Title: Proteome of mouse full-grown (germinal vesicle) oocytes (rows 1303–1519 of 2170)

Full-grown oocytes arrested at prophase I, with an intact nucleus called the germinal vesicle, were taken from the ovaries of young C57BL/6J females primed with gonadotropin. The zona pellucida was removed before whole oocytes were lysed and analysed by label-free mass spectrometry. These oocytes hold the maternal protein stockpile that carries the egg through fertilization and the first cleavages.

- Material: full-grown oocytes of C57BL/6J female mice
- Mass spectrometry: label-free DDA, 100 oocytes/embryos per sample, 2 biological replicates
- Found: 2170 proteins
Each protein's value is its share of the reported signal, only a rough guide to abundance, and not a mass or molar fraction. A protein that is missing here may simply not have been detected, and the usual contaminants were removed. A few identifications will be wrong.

Myh10 (Myosin-10): 27 ppm; Itm2b (Integral membrane protein 2B): 27 ppm; Tnks1bp1 (182 kDa tankyrase-1-binding protein): 27 ppm; Rpa2 (Replication protein A 32 kDa subunit): 27 ppm; Coasy (Bifunctional coenzyme A synthase): 27 ppm, found in 1 of 2; Capn1 (Calpain-1 catalytic subunit): 27 ppm; Matr3 (Matrin-3): 27 ppm; Mdm4 (Protein Mdm4): 27 ppm; Pex11b (Peroxisomal membrane protein 11B): 27 ppm, found in 1 of 2.
Thnsl1 (Threonine synthase-like 1): 27 ppm; Hsdl2 (Hydroxysteroid dehydrogenase-like protein 2): 27 ppm; Optn (Optineurin): 27 ppm; H1.8 (Histone H1.8): 27 ppm, found in 1 of 2; Rps15 (Small ribosomal subunit protein uS19): 26 ppm, found in 1 of 2; Marcksl1 (MARCKS-related protein): 26 ppm; Ap3d1 (AP-3 complex subunit delta-1): 26 ppm; Igf2r (Cation-independent mannose-6-phosphate receptor): 26 ppm; Rpl38 (Large ribosomal subunit protein eL38): 26 ppm.
Ap2m1 (AP-2 complex subunit mu): 26 ppm; Eif3b (Eukaryotic translation initiation factor 3 subunit B): 26 ppm, found in 1 of 2; Clcc1 (Chloride channel CLIC-like protein 1): 26 ppm; Rnh1 (Ribonuclease inhibitor): 26 ppm; Igsf3 (Immunoglobulin superfamily member 3): 26 ppm; Itpa (Inosine triphosphate pyrophosphatase): 26 ppm, found in 1 of 2; Trip12 (E3 ubiquitin-protein ligase TRIP12): 26 ppm; Caprin1 (Caprin-1): 26 ppm, found in 1 of 2; Mia2 (Melanoma inhibitory activity protein 2): 26 ppm.
Naprt (Nicotinate phosphoribosyltransferase): 26 ppm; Oxsr1 (Serine/threonine-protein kinase OSR1): 25 ppm; Hdac6 (Protein deacetylase HDAC6): 25 ppm; Acaa2 (3-ketoacyl-CoA thiolase, mitochondrial): 25 ppm; Pter (N-acetyltaurine hydrolase): 25 ppm; Stx8 (Syntaxin-8): 25 ppm; Agr3 (Anterior gradient protein 3): 25 ppm, found in 1 of 2; Zwilch (Protein zwilch homolog): 25 ppm; Pmm2 (Phosphomannomutase 2): 25 ppm.
Bub1b (Mitotic checkpoint serine/threonine-protein kinase BUB1 beta): 25 ppm; Cnot3 (CCR4-NOT transcription complex subunit 3): 25 ppm; Ndufb8 (NADH dehydrogenase [ubiquinone] 1 beta subcomplex subunit 8, mitochondrial): 25 ppm, found in 1 of 2; Eif1b (Eukaryotic translation initiation factor 1b): 25 ppm, found in 1 of 2; Lyplal1 (Lysophospholipase-like protein 1): 25 ppm; Bub3 (Mitotic checkpoint protein BUB3): 25 ppm; Ipcef1 (Interactor protein for cytohesin exchange factors 1): 25 ppm; Lrch4 (Leucine-rich repeat and calponin homology domain-containing protein 4): 25 ppm; Agps (Alkyldihydroxyacetonephosphate synthase, peroxisomal): 25 ppm.
Flad1 (FAD synthase): 25 ppm; Map2k2 (Dual specificity mitogen-activated protein kinase kinase 2): 25 ppm; Gnb2 (Guanine nucleotide-binding protein G(I)/G(S)/G(T) subunit beta-2): 25 ppm; Rab5b (Ras-related protein Rab-5B): 25 ppm; Aven (Cell death regulator Aven): 25 ppm; Mat1a (S-adenosylmethionine synthase isoform type-1): 24 ppm, found in 1 of 2; Ndufa13 (NADH dehydrogenase [ubiquinone] 1 alpha subcomplex subunit 13): 24 ppm; Samhd1 (Deoxynucleoside triphosphate triphosphohydrolase SAMHD1): 24 ppm; Cops7b (COP9 signalosome complex subunit 7b): 24 ppm.
Actl6a (Actin-like protein 6A): 24 ppm; Gna11 (Guanine nucleotide-binding protein subunit alpha-11): 24 ppm; Agfg1 (Arf-GAP domain and FG repeat-containing protein 1): 24 ppm; Csad (Cysteine sulfinic acid decarboxylase): 24 ppm; Washc2 (WASH complex subunit 2): 24 ppm; Patl2 (Protein PAT1 homolog 2): 24 ppm, found in 1 of 2; Snd1 (Staphylococcal nuclease domain-containing protein 1): 24 ppm, found in 1 of 2; Gtsf1 (Gametocyte-specific factor 1): 24 ppm; Acsl4 (Long-chain-fatty-acid--CoA ligase 4): 24 ppm.
Vps29 (Vacuolar protein sorting-associated protein 29): 24 ppm, found in 1 of 2; Sirt5 (NAD-dependent protein deacylase sirtuin-5, mitochondrial): 24 ppm; Kdm1b (Lysine-specific histone demethylase 1B): 24 ppm; Tulp3 (Tubby-related protein 3): 24 ppm; Uchl5 (Ubiquitin carboxyl-terminal hydrolase isozyme L5): 24 ppm; Pls3 (Plastin-3): 24 ppm, found in 1 of 2; Gtse1 (G2 and S phase-expressed protein 1): 24 ppm; Ube2c (Ubiquitin-conjugating enzyme E2 C): 23 ppm, found in 1 of 2; Ms4a1 (B-lymphocyte antigen CD20): 23 ppm, found in 1 of 2.
Rabggta (Geranylgeranyl transferase type-2 subunit alpha): 23 ppm; Dab2 (Disabled homolog 2): 23 ppm; Glo1 (Lactoylglutathione lyase): 23 ppm; Shcbp1 (SHC SH2 domain-binding protein 1): 23 ppm; Necap1 (Adaptin ear-binding coat-associated protein 1): 23 ppm; Ybx1 (Y-box-binding protein 1): 23 ppm, found in 1 of 2; Csnk2a2 (Casein kinase II subunit alpha'): 23 ppm; Serpini1 (Neuroserpin): 23 ppm; Snx9 (Sorting nexin-9): 23 ppm.
Sil1 (Nucleotide exchange factor SIL1): 23 ppm, found in 1 of 2; Kars1 (Lysine--tRNA ligase): 23 ppm; Rpl15 (Large ribosomal subunit protein eL15): 23 ppm, found in 1 of 2; Eif5b (Eukaryotic translation initiation factor 5B): 23 ppm; Sel1l (Protein sel-1 homolog 1): 23 ppm; Usp4 (Ubiquitin carboxyl-terminal hydrolase 4): 23 ppm; Dhodh (Dihydroorotate dehydrogenase (quinone), mitochondrial): 23 ppm, found in 1 of 2; Ciao1 (Probable cytosolic iron-sulfur protein assembly protein CIAO1): 23 ppm; Fermt2 (Fermitin family homolog 2): 22 ppm.
Uqcrq (Cytochrome b-c1 complex subunit 8): 22 ppm; Ppp4r1 (Serine/threonine-protein phosphatase 4 regulatory subunit 1): 22 ppm; Gcn1 (Stalled ribosome sensor GCN1): 22 ppm; Knstrn (Small kinetochore-associated protein): 22 ppm, found in 1 of 2; Ndufaf5 (Arginine-hydroxylase NDUFAF5, mitochondrial): 22 ppm; Pip4k2c (Phosphatidylinositol 5-phosphate 4-kinase type-2 gamma): 22 ppm; Rbbp4 (Histone-binding protein RBBP4): 22 ppm, found in 1 of 2; Igsf8 (Immunoglobulin superfamily member 8): 22 ppm; Aprt (Adenine phosphoribosyltransferase): 22 ppm.
Kntc1 (Kinetochore-associated protein 1): 22 ppm; Dbndd1 (Dysbindin domain-containing protein 1): 22 ppm; Sar1a (Small COPII coat GTPase SAR1A): 22 ppm; Cdh1 (Cadherin-1): 22 ppm; Gtf2b (Transcription initiation factor IIB): 22 ppm; Ptgr1 (Prostaglandin reductase 1): 22 ppm; Ftl1 (Ferritin light chain 1): 22 ppm, found in 1 of 2; Pole4 (DNA polymerase epsilon subunit 4): 22 ppm, found in 1 of 2; Farsa (Phenylalanine--tRNA ligase alpha subunit): 22 ppm.
Map3k19 (Mitogen-activated protein kinase kinase kinase 19): 22 ppm, found in 1 of 2; Ndufb7 (NADH dehydrogenase [ubiquinone] 1 beta subcomplex subunit 7): 22 ppm, found in 1 of 2; Iscu (Iron-sulfur cluster assembly enzyme ISCU): 22 ppm; Surf4 (Surfeit locus protein 4): 22 ppm; Bcap31 (B-cell receptor-associated protein 31): 22 ppm, found in 1 of 2; Rictor (Rapamycin-insensitive companion of mTOR): 22 ppm; Heph (Hephaestin): 22 ppm; Napg (Gamma-soluble NSF attachment protein): 22 ppm; Pfas (Phosphoribosylformylglycinamidine synthase): 21 ppm, found in 1 of 2.
Nptn (Neuroplastin): 21 ppm; Nup54 (Nuclear pore complex protein Nup54): 21 ppm; Tfrc (Transferrin receptor protein 1): 21 ppm, found in 1 of 2; Scamp3 (Secretory carrier-associated membrane protein 3): 21 ppm, found in 1 of 2; Pdxp (Chronophin): 21 ppm, found in 1 of 2; Ppp1r2 (Protein phosphatase inhibitor 2): 21 ppm; Psmd12 (26S proteasome non-ATPase regulatory subunit 12): 21 ppm; Eif2b1 (Translation initiation factor eIF2B subunit alpha): 21 ppm; Pdcd2l (Programmed cell death protein 2-like): 21 ppm, found in 1 of 2.
Dnajb4 (DnaJ homolog subfamily B member 4): 21 ppm; Mat2a (S-adenosylmethionine synthase isoform type-2): 21 ppm, found in 1 of 2; Ankfy1 (Rabankyrin-5): 21 ppm, found in 1 of 2; Cadm1 (Cell adhesion molecule 1): 21 ppm; Cab39l (Calcium-binding protein 39-like): 20 ppm; Ndufs2 (NADH dehydrogenase [ubiquinone] iron-sulfur protein 2, mitochondrial): 20 ppm; Hmgcs1 (Hydroxymethylglutaryl-CoA synthase, cytoplasmic): 20 ppm; Syne2 (Nesprin-2): 20 ppm, found in 1 of 2; Cit (Citron Rho-interacting kinase): 20 ppm, found in 1 of 2.
Npc2 (NPC intracellular cholesterol transporter 2): 20 ppm, found in 1 of 2; Rps26 (Small ribosomal subunit protein eS26): 20 ppm, found in 1 of 2; Impa1 (Inositol monophosphatase 1): 20 ppm; Ptgis (Prostacyclin synthase): 20 ppm; Rps24 (Small ribosomal subunit protein eS24): 20 ppm; Rnf220 (E3 ubiquitin-protein ligase Rnf220): 20 ppm, found in 1 of 2; Rpl28 (Large ribosomal subunit protein eL28): 20 ppm, found in 1 of 2; Pin4 (Peptidyl-prolyl cis-trans isomerase NIMA-interacting 4): 20 ppm, found in 1 of 2; Polr2i (DNA-directed RNA polymerase II subunit RPB9): 20 ppm, found in 1 of 2.
Abcf1 (ATP-binding cassette sub-family F member 1): 20 ppm; Cnpy2 (Protein canopy homolog 2): 20 ppm; Chchd4 (Mitochondrial intermembrane space import and assembly protein 40): 20 ppm, found in 1 of 2; Ube2h (Ubiquitin-conjugating enzyme E2 H): 20 ppm; Vti1b (Vesicle transport through interaction with t-SNAREs homolog 1B): 20 ppm, found in 1 of 2; Wasl (Actin nucleation-promoting factor WASL): 20 ppm, found in 1 of 2; Hnrnpu (Heterogeneous nuclear ribonucleoprotein U): 20 ppm; Sh3gl1 (Endophilin-A2): 20 ppm; Rab3a (Ras-related protein Rab-3A): 20 ppm, found in 1 of 2.
Ndufb11 (NADH dehydrogenase [ubiquinone] 1 beta subcomplex subunit 11, mitochondrial): 20 ppm, found in 1 of 2; Atp5pb (ATP synthase peripheral stalk subunit b, mitochondrial): 19 ppm, found in 1 of 2; Tnfaip8 (Tumor necrosis factor alpha-induced protein 8): 19 ppm, found in 1 of 2; Nck1 (SH2/SH3 adapter protein Nck1): 19 ppm, found in 1 of 2; Spast (Spastin): 19 ppm, found in 1 of 2; Ndufs5 (NADH dehydrogenase [ubiquinone] iron-sulfur protein 5): 19 ppm; Hsd17b7 (3-keto-steroid reductase/17-beta-hydroxysteroid dehydrogenase 7): 19 ppm, found in 1 of 2; Sf3b4 (Splicing factor 3B subunit 4): 19 ppm, found in 1 of 2; Slc12a7 (Solute carrier family 12 member 7): 19 ppm.
Ncstn (Nicastrin): 19 ppm; Sephs2 (Selenide, water dikinase 2): 19 ppm; Haus5 (HAUS augmin-like complex subunit 5): 19 ppm; Ccdc69 (Coiled-coil domain-containing protein 69): 19 ppm; Mrrf (Ribosome-recycling factor, mitochondrial): 19 ppm; Lpcat1 (Lysophosphatidylcholine acyltransferase 1): 19 ppm, found in 1 of 2; Ccdc50 (Coiled-coil domain-containing protein 50): 19 ppm; Man2c1 (Alpha-mannosidase 2C1): 19 ppm; Snrpd2 (Small nuclear ribonucleoprotein Sm D2): 19 ppm, found in 1 of 2.
Nudt9 (ADP-ribose pyrophosphatase, mitochondrial): 19 ppm, found in 1 of 2; Dr1 (Protein Dr1): 19 ppm, found in 1 of 2; Dpy30 (Protein dpy-30 homolog): 19 ppm, found in 1 of 2; Mtor (Serine/threonine-protein kinase mTOR): 19 ppm; Ndufs8 (NADH dehydrogenase [ubiquinone] iron-sulfur protein 8, mitochondrial): 19 ppm; Pttg1 (Securin): 19 ppm, found in 1 of 2; Grcc10 (Protein C10): 19 ppm; Ttc5 (Tetratricopeptide repeat protein 5): 19 ppm, found in 1 of 2; Eif2b2 (Translation initiation factor eIF2B subunit beta): 19 ppm, found in 1 of 2.
Nolc1 (Nucleolar and coiled-body phosphoprotein 1): 18 ppm; Uqcr10 (Cytochrome b-c1 complex subunit 9): 18 ppm, found in 1 of 2; Samm50 (Sorting and assembly machinery component 50 homolog): 18 ppm, found in 1 of 2; Rpl34 (Large ribosomal subunit protein eL34): 18 ppm; Sh3glb1 (Endophilin-B1): 18 ppm; Erich5 (Glutamate-rich protein 5): 18 ppm; Espl1 (Separin): 18 ppm, found in 1 of 2; Cc2d1b (Coiled-coil and C2 domain-containing protein 1B): 18 ppm; Ddx42 (ATP-dependent RNA helicase DDX42): 18 ppm.
Rbm24/Rbm38 (RNA-binding protein 24): 18 ppm, found in 1 of 2; Itgav (Integrin alpha-V): 18 ppm, found in 1 of 2; Hat1 (Histone acetyltransferase type B catalytic subunit): 18 ppm, found in 1 of 2; Ldha (L-lactate dehydrogenase A chain): 18 ppm, found in 1 of 2; Ctnnd1 (Catenin delta-1): 18 ppm; Kiaa2013 (Uncharacterized protein KIAA2013): 18 ppm; Preb (Guanine nucleotide-exchange factor SEC12): 18 ppm, found in 1 of 2; Mlycd (Malonyl-CoA decarboxylase, mitochondrial): 18 ppm, found in 1 of 2; Csrp2 (Cysteine and glycine-rich protein 2): 18 ppm, found in 1 of 2.
Ppp1r12a (Protein phosphatase 1 regulatory subunit 12A): 18 ppm; Ndufb9 (NADH dehydrogenase [ubiquinone] 1 beta subcomplex subunit 9): 18 ppm; Vars1 (Valine--tRNA ligase): 17 ppm; Rai14 (Ankycorbin): 17 ppm; Fbxo38 (F-box only protein 38): 17 ppm, found in 1 of 2; Wasf2 (Actin-binding protein WASF2): 17 ppm, found in 1 of 2; Fbxo30 (F-box only protein 30): 17 ppm, found in 1 of 2; Exoc1 (Exocyst complex component 1): 17 ppm; Cks2 (Cyclin-dependent kinases regulatory subunit 2): 17 ppm, found in 1 of 2.
Ptk7 (Inactive tyrosine-protein kinase 7): 17 ppm; Cirbp (Cold-inducible RNA-binding protein): 17 ppm, found in 1 of 2; Stx2 (Syntaxin-2): 17 ppm; Spats2 (Spermatogenesis-associated serine-rich protein 2): 17 ppm; Parp1 (Poly [ADP-ribose] polymerase 1): 17 ppm; Gga3 (ADP-ribosylation factor-binding protein GGA3): 17 ppm; Diablo (Diablo IAP-binding mitochondrial protein): 17 ppm; Hectd3 (E3 ubiquitin-protein ligase HECTD3): 17 ppm; Sptbn1 (Spectrin beta chain, non-erythrocytic 1): 17 ppm.
Tbc1d15 (TBC1 domain family member 15): 17 ppm, found in 1 of 2.